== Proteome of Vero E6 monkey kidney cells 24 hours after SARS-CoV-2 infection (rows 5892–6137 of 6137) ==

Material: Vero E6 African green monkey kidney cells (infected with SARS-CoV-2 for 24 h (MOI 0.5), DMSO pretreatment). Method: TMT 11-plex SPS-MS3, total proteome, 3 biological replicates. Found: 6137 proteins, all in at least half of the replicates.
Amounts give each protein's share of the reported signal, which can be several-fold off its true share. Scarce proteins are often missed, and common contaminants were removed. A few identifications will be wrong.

Selenoprotein T (SELENOT): 15 ppm; Protein phosphatase 1 regulatory subunit 13B (PPP1R13B): 15 ppm; Sterile alpha motif domain containing 1 (SAMD1): 15 ppm; Filamin binding LIM protein 1 (FBLIM1): 15 ppm; Zinc finger homeobox 4 (ZFHX4): 15 ppm; Rho GTPase activating protein 39 (ARHGAP39): 15 ppm; GRAM domain containing 1A (GRAMD1A): 15 ppm; Upstream binding protein 1 (UBP1): 15 ppm; Cyclin dependent kinase inhibitor 1A (CDKN1A): 15 ppm; ADAM metallopeptidase domain 15 (ADAM15): 15 ppm; Golgi pH regulator A (A0A0D9S5Y6): 15 ppm; Solute carrier family 7 member 6 opposite strand (SLC7A6OS): 15 ppm; Nudix hydrolase 22 (NUDT22): 15 ppm; Transmembrane protein 9 (TMEM9): 15 ppm; FERM domain containing 4A (FRMD4A): 14 ppm; Phosphoinositide phospholipase C (PLCE1): 14 ppm; Mitochondrial fission regulator 1 like (MTFR1L): 14 ppm; Cytosolic Fe-S cluster assembly factor NUBP2 (NUBP2): 14 ppm; Interferon induced protein with tetratricopeptide repeats 5 (IFIT5): 14 ppm; BEN domain containing 3 (BEND3): 14 ppm; Homeobox D9 (HOXD9): 14 ppm; Phosphatidylcholine transfer protein (PCTP): 14 ppm; Phosphoinositide phospholipase C (PLCD3): 14 ppm; Solute carrier family 25 member 6 (SLC25A6): 14 ppm; Dystrobrevin binding protein 1 (DTNBP1): 14 ppm; ArfGAP with SH3 domain, ankyrin repeat and PH domain 2 (ASAP2): 14 ppm; SEL1L family member 3 (SEL1L3): 14 ppm; Tetratricopeptide repeat domain 9 (TTC9): 14 ppm; Glucocorticoid induced 1 (GLCCI1): 14 ppm.
Cell division cycle associated 5 (CDCA5): 14 ppm; LysM domain containing 1 (LYSMD1): 14 ppm; Hook microtubule tethering protein 2 (HOOK2): 14 ppm; Polycomb group ring finger 5 (PCGF5): 14 ppm; Transmembrane protein 98 (TMEM98): 14 ppm; Zinc binding alcohol dehydrogenase domain containing 2 (ZADH2): 14 ppm; ATR interacting protein (ATRIP): 14 ppm; Ferritin (FTL): 14 ppm; DAZ interacting zinc finger protein 3 (DZIP3): 14 ppm; ORF6 protein (6) from Severe acute respiratory syndrome coronavirus 2: 14 ppm; Jumonji domain containing 8 (JMJD8): 14 ppm; Ubiquitin specific peptidase 28 (USP28): 14 ppm; Adenosine deaminase RNA specific B1 (ADARB1): 14 ppm; Semaphorin 3C (SEMA3C): 14 ppm; SUN domain containing ossification factor (SUCO): 14 ppm; Basic helix-loop-helix family member e40 (BHLHE40): 14 ppm; Coiled-coil domain containing 71 (A0A0D9SDN0): 14 ppm; FA complementation group A (FANCA): 14 ppm; KIAA1549 (KIAA1549): 14 ppm; MAPK regulated corepressor interacting protein 2 (MCRIP2): 14 ppm; Coiled-coil domain containing 174 (CCDC174): 13 ppm; Ras and Rab interactor 1 (RIN1): 13 ppm; Kinesin family member 7 (KIF7): 13 ppm; Latent transforming growth factor beta binding protein 1 (LTBP1): 13 ppm; MIS18 kinetochore protein A (MIS18A): 13 ppm; AKT interacting protein (AKTIP): 13 ppm; Contactin associated protein 1 (CNTNAP1): 13 ppm; Dual specificity phosphatase 12 (DUSP12): 13 ppm; Ski2 like RNA helicase (SKIV2L): 13 ppm.
Cbl proto-oncogene like 1 (CBLL1): 13 ppm; CDP-diacylglycerol--glycerol-3-phosphate 3-phosphatidyltransferase (PGS1): 13 ppm; Syndecan (SDC1): 13 ppm; Chromosome 1 open reading frame 198 (C1orf198): 13 ppm; Prolyl 3-hydroxylase family member 4 (non-enzymatic) (P3H4): 13 ppm; DNA polymerase delta 4, accessory subunit (POLD4): 13 ppm; Cysteine rich transmembrane BMP regulator 1 (CRIM1): 13 ppm; Repressor of RNA polymerase III transcription MAF1 (MAF1): 13 ppm; DNA-directed RNA polymerase III subunit RPC6 (POLR3F): 13 ppm; Cadherin EGF LAG seven-pass G-type receptor 2 (CELSR2): 13 ppm; SH3 domain binding protein 4 (SH3BP4): 13 ppm; 5-oxoprolinase, ATP-hydrolysing (OPLAH): 13 ppm; Beta-1,4-glucuronyltransferase 1 (B4GAT1): 13 ppm; Transporter (SLC6A6): 13 ppm; Low density lipoprotein receptor adaptor protein 1 (LDLRAP1): 12 ppm; Sphingomyelin phosphodiesterase 3 (SMPD3): 12 ppm; Kaptin, actin binding protein (KPTN): 12 ppm; Periostin (POSTN): 12 ppm; TSC22 domain family member 4 (TSC22D4): 12 ppm; Myb like, SWIRM and MPN domains 1 (MYSM1): 12 ppm; Chromosome 11 open reading frame 74 (C11orf74): 12 ppm; TATA-box binding protein associated factor 5 like (TAF5L): 12 ppm; DNA repair and recombination protein RAD54B (RAD54B): 12 ppm; Prolyl-tRNA synthetase 2, mitochondrial (PARS2): 12 ppm; FA complementation group G (FANCG): 12 ppm; Family with sequence similarity 168 member A (FAM168A): 12 ppm; Transmembrane protein 87A (TMEM87A): 12 ppm; Nuclear receptor 2C2 associated protein (NR2C2AP): 12 ppm; Nuclear factor of activated T cells 5 (NFAT5): 12 ppm.
Palmitoyl-protein thioesterase 1 (PPT1): 12 ppm; N(alpha)-acetyltransferase 20, NatB catalytic subunit (NAA20): 12 ppm; LDL receptor related protein 10 (LRP10): 12 ppm; NADH-ubiquinone oxidoreductase chain 1 (NADH1): 12 ppm; Dehydrogenase E1 and transketolase domain containing 1 (DHTKD1): 12 ppm; Solute carrier family 27 member 2 (SLC27A2): 12 ppm; Phosphatidylinositol-3,4,5-trisphosphate dependent Rac exchange factor 1 (PREX1): 12 ppm; Kinesin-like protein (KIF22): 12 ppm; Arylsulfatase A (ARSA): 12 ppm; Ribonuclease P/MRP subunit p14 (RPP14): 12 ppm; Ankyrin repeat domain 11 (ANKRD11): 12 ppm; F-box and leucine rich repeat protein 19 (FBXL19): 12 ppm; Growth factor receptor bound protein 14 (GRB14): 12 ppm; RNA binding motif protein 23 (RBM23): 12 ppm; Sorting nexin 16 (SNX16): 12 ppm; TAFII28 domain-containing protein (A0A0D9SE93): 11 ppm; TOG array regulator of axonemal microtubules 1 (TOGARAM1): 11 ppm; Catenin beta interacting protein 1 (CTNNBIP1): 11 ppm; Upstream transcription factor 2, c-fos interacting (USF2): 11 ppm; N-acetylglucosamine-1-phosphodiester alpha-N-acetylglucosaminidase (NAGPA): 11 ppm; AP-4 complex subunit mu-1 (AP4M1): 11 ppm; G protein-coupled receptor class C group 5 member C (GPRC5C): 11 ppm; Aldehyde dehydrogenase 1 family member A3 (ALDH1A3): 11 ppm; YrdC N6-threonylcarbamoyltransferase domain containing (YRDC): 11 ppm; BTB domain-containing protein (KCTD1): 11 ppm; Sodium/potassium-transporting ATPase subunit alpha (ATP1A3): 11 ppm; Phosphoinositide-3-kinase regulatory subunit 1 (PIK3R1): 11 ppm; RNA binding motif protein 15B (RBM15B): 11 ppm; Nephrocystin 1 (NPHP1): 11 ppm.
TBC1 domain family member 7 (TBC1D7): 11 ppm; Calcium voltage-gated channel auxiliary subunit beta 3 (CACNB3): 11 ppm; Protein-L-isoaspartate (D-aspartate) O-methyltransferase domain containing 1 (PCMTD1): 11 ppm; Armadillo repeat containing 9 (ARMC9): 11 ppm; Sp4 transcription factor (SP4): 11 ppm; Metallo-beta-lactamase domain containing 1 (MBLAC1): 11 ppm; Round spermatid basic protein 1 (RSBN1): 11 ppm; Zinc finger protein 654 (ZNF654): 11 ppm; Zinc finger protein 106 (ZNF106): 11 ppm; Centromere protein O (CENPO): 11 ppm; PAP-associated domain-containing protein (TUT1): 10 ppm; Chromosome 19 open reading frame 54 (C19orf54): 10 ppm; NSE3 homolog, SMC5-SMC6 complex component (NSMCE3): 10 ppm; TGFB induced factor homeobox 1 (TGIF1): 10 ppm; Acid phosphatase 6, lysophosphatidic (ACP6): 10 ppm; E74 like ETS transcription factor 3 (ELF3): 10 ppm; Serine dehydratase like (SDSL): 10 ppm; ALG11 alpha-1,2-mannosyltransferase (ALG11): 10 ppm; Potassium channel tetramerization domain containing 3 (KCTD3): 10 ppm; Nuclear receptor subfamily 2 group F member 2 (NR2F2): 10 ppm; Chromosome 8 open reading frame 76 (C8orf76): 10 ppm; Rap guanine nucleotide exchange factor 6 (RAPGEF6): 10 ppm; Golgin, RAB6 interacting (GORAB): 10 ppm; Hermansky-Pudlak syndrome 5 protein homolog (HPS5): 10 ppm; Inhibitor of growth protein (ING2): 10 ppm; Dmx like 1 (DMXL1): 10 ppm; Establishment of sister chromatid cohesion N-acetyltransferase 1 (ESCO1): 9.9 ppm; Gamma-tubulin complex component (TUBGCP4): 9.8 ppm; Cytochrome c oxidase copper chaperone COX11 (COX11): 9.8 ppm.
EF-hand calcium binding domain 7 (EFCAB7): 9.8 ppm; DDHD domain containing 2 (DDHD2): 9.8 ppm; Myosin IXA (MYO9A): 9.7 ppm; KIAA0586 (KIAA0586): 9.7 ppm; Non-SMC condensin II complex subunit G2 (NCAPG2): 9.7 ppm; Microtubule associated protein 11 (MAP11): 9.7 ppm; Ras responsive element binding protein 1 (RREB1): 9.7 ppm; NFKB inhibitor interacting Ras like 1 (NKIRAS1): 9.6 ppm; DExH-box helicase 34 (DHX34): 9.5 ppm; SSX family member 2 interacting protein (SSX2IP): 9.4 ppm; von Willebrand factor A domain containing 5A (VWA5A): 9.3 ppm; Zinc finger CCCH-type containing 7B (ZC3H7B): 9.3 ppm; Myotubularin related protein 3 (MTMR3): 9.3 ppm; Mediator complex subunit 30 (MED30): 9.2 ppm; BLOC-1 related complex subunit 8 (BORCS8): 9.2 ppm; Ephrin A5 (EFNA5): 9.2 ppm; Microtubule associated serine/threonine kinase family member 4 (MAST4): 9.1 ppm; YEATS domain containing 2 (YEATS2): 9.1 ppm; Pseudouridine synthase 10 (PUS10): 9.1 ppm; Chromatin accessibility complex subunit 1 (CHRAC1): 9 ppm; Dishevelled segment polarity protein 1 (DVL1): 8.9 ppm; Semaphorin 3B (SEMA3B): 8.8 ppm; Cilia and flagella associated protein 97 (CFAP97): 8.7 ppm; Mitochondrial fission regulator 1 (MTFR1): 8.7 ppm; Microtubule associated monooxygenase, calponin and LIM domain containing 2 (MICAL2): 8.7 ppm; PHD finger protein 12 (PHF12): 8.5 ppm; Rearranged L-myc fusion (RLF): 8.4 ppm; Autocrine motility factor receptor (AMFR): 8.4 ppm; WWC family member 3 (WWC3): 8.4 ppm.
Mitofusin 1 (MFN1): 8.4 ppm; TRAF2 and NCK interacting kinase (TNIK): 8.3 ppm; Fibroblast growth factor receptor (FGFR1): 8.3 ppm; Apoptosis and caspase activation inhibitor (AVEN): 8.3 ppm; Bromodomain containing 7 (BRD7): 8.3 ppm; Golgi transport 1B (GOLT1B): 8.3 ppm; Protein tyrosine phosphatase receptor type F (PTPRF): 8.2 ppm; YOD1 deubiquitinase (YOD1): 8.2 ppm; BICD cargo adaptor 1 (BICD1): 8.1 ppm; Bardet-Biedl syndrome 2 protein homolog (BBS2): 8.1 ppm; Casein kinase 1 delta (CSNK1D): 8.1 ppm; Bifunctional apoptosis regulator (BFAR): 8 ppm; Proline rich 12 (PRR12): 7.9 ppm; Phosphofurin acidic cluster sorting protein 2 (PACS2): 7.9 ppm; MLLT11 transcription factor 7 cofactor (MLLT11): 7.9 ppm; Phosphatidylinositol-4,5-bisphosphate 4-phosphatase (A0A0D9RVU0): 7.8 ppm; Leucine rich repeat containing 17 (LRRC17): 7.8 ppm; F-box protein 5 (FBXO5): 7.8 ppm; Eva-1 homolog B (EVA1B): 7.8 ppm; VPS37C subunit of ESCRT-I (VPS37C): 7.7 ppm; MMS22 like, DNA repair protein (MMS22L): 7.7 ppm; DDB1 and CUL4 associated factor 15 (DCAF15): 7.6 ppm; Solute carrier family 25 member 19 (SLC25A19): 7.5 ppm; Transcription activation suppressor family member 2 (TASOR2): 7.5 ppm; Frizzled related protein (FRZB): 7.5 ppm; Ral GTPase activating protein catalytic alpha subunit 1 (RALGAPA1): 7.2 ppm; TBC1 domain family member 20 (TBC1D20): 7.2 ppm; Rho GTPase activating protein 21 (ARHGAP21): 7.2 ppm; G protein-coupled receptor class C group 5 member B (GPRC5B): 7.1 ppm.
Pseudopodium enriched atypical kinase 1 (PEAK1): 7.1 ppm; Phosphodiesterase (PDE5A): 7 ppm; Nucleoporin 42 (NUP42): 6.9 ppm; AarF domain containing kinase 5 (ADCK5): 6.9 ppm; CREB regulated transcription coactivator 3 (CRTC3): 6.8 ppm; Tight junction associated protein 1 (TJAP1): 6.8 ppm; ER lumen protein-retaining receptor (KDELR3): 6.6 ppm; BBS1 domain-containing protein (BBS1): 6.6 ppm; BCAR3 adaptor protein, NSP family member (BCAR3): 6.6 ppm; EP300 interacting inhibitor of differentiation 2 (EID2): 6.6 ppm; Sodium/hydrogen exchanger (SLC9A6): 6.4 ppm; Tetratricopeptide repeat domain 30A (TTC30A): 6.4 ppm; Armadillo repeat containing X-linked 4 (ARMCX4): 6.4 ppm; Protein-serine/threonine kinase (PDK2): 6.4 ppm; Inositol 1,4,5-trisphosphate receptor interacting protein (ITPRIP): 6.4 ppm; Laminin subunit alpha 5 (LAMA5): 6.3 ppm; ATP synthase F(0) complex subunit f, mitochondrial (A0A0D9SAE0): 6.3 ppm; N-sulfoglucosamine sulfohydrolase (SGSH): 6.3 ppm; Tetratricopeptide repeat domain 37 (TTC37): 6.2 ppm; Granule associated Rac and RHOG effector 1 (GARRE1): 6 ppm; TNF receptor superfamily member 12A (TNFRSF12A): 5.9 ppm; Rap guanine nucleotide exchange factor 1 (RAPGEF1): 5.9 ppm; Leucine zipper putative tumor suppressor 2 (LZTS2): 5.9 ppm; Palmitoyl-protein thioesterase 2 (PPT2): 5.9 ppm; Neurobeachin like 2 (NBEAL2): 5.9 ppm; LIM domain kinase 2 (LIMK2): 5.8 ppm; Vacuolar protein sorting 13 homolog D (VPS13D): 5.8 ppm; Kinesin light chain 3 (KLC3): 5.8 ppm; Solute carrier family 25 member 40 (SLC25A40): 5.7 ppm.
Threonyl-tRNA synthetase like 2 (TARSL2): 5.6 ppm; DAZ interacting zinc finger protein 1 like (DZIP1L): 5.3 ppm; Bridge-like lipid transfer protein family member 1 (BLTP1): 5.1 ppm; BCL3 transcription coactivator (BCL3): 5.1 ppm; Phospholipase A2 (PLA2G4B): 5 ppm; Fucose kinase (FCSK): 4.9 ppm; Cullin 7 (CUL7): 4.7 ppm; YJU2 splicing factor homolog (YJU2): 4.7 ppm; BCL2 like 12 (A0A0D9R8H8): 4.6 ppm; Lysophosphatidic acid receptor 1 (LPAR1): 4.4 ppm; Caspase recruitment domain family member 19 (CARD19): 4.3 ppm; Adaptor protein, phosphotyrosine interacting with PH domain and leucine zipper 2 (APPL2): 4.2 ppm; SH3KBP1 binding protein 1 (A0A0D9QUL9): 3.7 ppm; Transcriptional adaptor 3 (TADA3): 3.6 ppm.